# GPD2 Glycerol-3-phosphate dehydrogenase in Macaca mulatta

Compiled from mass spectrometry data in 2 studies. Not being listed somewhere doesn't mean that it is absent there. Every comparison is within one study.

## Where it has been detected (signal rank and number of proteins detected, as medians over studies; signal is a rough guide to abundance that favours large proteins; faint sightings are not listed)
- hippocampus	rank 460 of 5800 (1 study)
- skeletal muscle	rank 320 of 2000 (1 study)
- supramarginal gyrus	rank 610 of 6200 (1 study)
- superior temporal gyrus	rank 640 of 6000 (1 study)
- hypothalamus	rank 730 of 6100 (1 study)
- frontal pole	rank 770 of 6000 (1 study)
- thymus	rank 910 of 6800 (1 study)
- heart	rank 770 of 3300 (1 study)
- stomach	rank 1100 of 6600 (1 study)
- lung	rank 1100 of 6200 (1 study)
- entorhinal cortex	rank 510 of 1300 (1 study)
- thyroid gland	rank 1000 of 5000 (1 study)
- pancreas	rank 1100 of 5300 (1 study)
- pituitary gland	rank 1300 of 7200 (1 study)
- adrenal gland	rank 1300 of 7100 (1 study)
- skin of back	rank 1100 of 5300 (1 study)
- primary visual cortex	rank 630 of 1200 (1 study)
- spleen	rank 1500 of 6400 (1 study)
- dorsolateral prefrontal cortex	rank 640 of 1100 (1 study)
- fallopian tube	rank 1600 of 6400 (1 study)
- carotid artery	rank 1400 of 4500 (1 study)
- ileocecum	rank 1700 of 5300 (1 study)
- cecum	rank 1900 of 6500 (1 study)
- kidney	rank 1800 of 5900 (1 study)
- duodenum	rank 2200 of 5900 (1 study)
- femoral vein	rank 1900 of 3300 (1 study)
- femoral artery	rank 1900 of 3500 (1 study)
- aortic arch	rank 2400 of 4800 (1 study)
- ovary	rank 2400 of 4400 (1 study)
- facial skin	rank 2100 of 3400 (1 study)
- uterus	rank 2700 of 4800 (1 study)